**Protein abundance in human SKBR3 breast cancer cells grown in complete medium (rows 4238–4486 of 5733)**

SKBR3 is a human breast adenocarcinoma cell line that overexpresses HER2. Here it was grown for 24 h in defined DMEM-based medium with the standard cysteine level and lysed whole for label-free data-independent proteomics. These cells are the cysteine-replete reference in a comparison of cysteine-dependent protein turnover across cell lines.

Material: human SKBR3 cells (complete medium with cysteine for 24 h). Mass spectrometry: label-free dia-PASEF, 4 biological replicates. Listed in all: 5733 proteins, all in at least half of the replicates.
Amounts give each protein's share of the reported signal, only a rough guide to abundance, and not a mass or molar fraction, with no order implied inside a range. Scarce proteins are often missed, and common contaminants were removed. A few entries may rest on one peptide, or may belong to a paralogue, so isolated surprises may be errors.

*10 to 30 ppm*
AARSD1; AASDHPPT; ACAD9; ADAM17; ADD3; AK9; ALDH16A1; ALKBH2; ALKBH4; AMOTL1; AMOTL2; ANKRD49; AP3M1; APC; ARHGEF18; ARHGEF38; ARL6IP1; ARL8A; ARLN; ARSA; ASAP1; ASF1A.
ATAD2B; ATE1; ATP6AP2; ATP6V0A4; ATP9A; BAZ2A; BECN1; BLM; BLNK; BLOC1S4; BRAF; C9orf40; CADM4; CADPS2; CALCOCO1; CAMSAP1; CARNMT1; CASK; CD99L2; CDC40; CDK9; CELF1.
CENPX; CEP170B; CHD3; CHMP3; CLCN2; CLCN7; CLEC16A; COASY; COMMD10; CORO1C; COX20; CRACR2B; CUEDC2; CUL2; CWC22; DCAF7; DCP1B; DCTD; DENND1A; DHRS1; DLGAP5; DPP7.
DTNB; DUS2; DUSP23; DUSP3; E2F3; EEIG1; ELL; ELMO1; ELP5; ENTPD2; EPM2AIP1; ERBB3; ERCC2; ERF; ERLIN1; EXOC6B; FAM117B; FAM76B; FAM8A1; GBE1; GEMIN2; GEMIN8.
GLMN; GMIP; GTSF1; GUSB; HAUS7; HIRA; HJURP; HMGN5; HMMR; HTT; IAH1; IBTK; INTS1; JMJD1C; KIDINS220; KTI12; LAGE3; LAMA5; LAMTOR2; LDLRAP1; LLGL1; LMBRD1.
LMO7; LMTK2; LRCH4; MAD2L1BP; MAP4K5; MAPKAPK3; MCMBP; MCTS1; MDN1; MINDY4; MMGT1; MPLKIP; MRPL38; MRPS2; MRPS24; MRTO4; MTIF3; MTMR14; MYEF2; N4BP3; NAXD; NBDY.
NBPF8/NBPF9/NBPF10/…; NDUFA3; NEU1; NIP7; NIPSNAP2; NOC3L; NR4A3; NRDE2; NTPCR; NUFIP1; NXT2/NXT1; OBI1; OGFOD1; OTUD5; PATL1; PHKG2; PITPNM1; PJA2; PMS2; POP7; PPDPF; PPIL1.
PPP1R12B; PPP2CA; PPP2R5A; PPP6C; PPWD1; PSMB10; PSPH; PTAR1; PTPRK; RAB8B; RABL3; RALBP1; RAP2B; RASEF; RASSF7; RCN1; RECQL5; RNF216; RPUSD2; SAAL1; SAP30; SDC4.
SDSL; SEC61G; SERINC3; SETD3; SGPL1; SHMT1; SLC12A9; SLC35E1; SLC39A11; SLC6A15; SLC7A1; SMPDL3B; SMTN; SMU1; SOWAHC; SP100; SS18L1; SSBP3; STAT5B; STX8; STXBP3; SUPT20H.
SVIP; SYNE2; TAB3; TANC2; TAOK3; TARS3; TBCD; TCF25; TIMM29; TMED3; TMEM205; TMEM79; TNPO3; TNRC6C; TOM1L1; TOPBP1; TP53RK; TRMT1; TRMT2A; TRMT61A; TST; UBXN6.
UHRF1; UNC93B1; UPF3A; USP20; USP24; USP34; VAMP7; VASN; VPS16; VPS45; VTCN1; WASF1; WASHC2C; WDR26; WDR83; WNK2; XPNPEP1; YIPF5; ZBED1; ZBTB1; ZBTB11; ZCCHC7.
ZFAND2B; ZFC3H1; ZHX3; ZMIZ1; ZNF618; ZNF830; ZNFX1.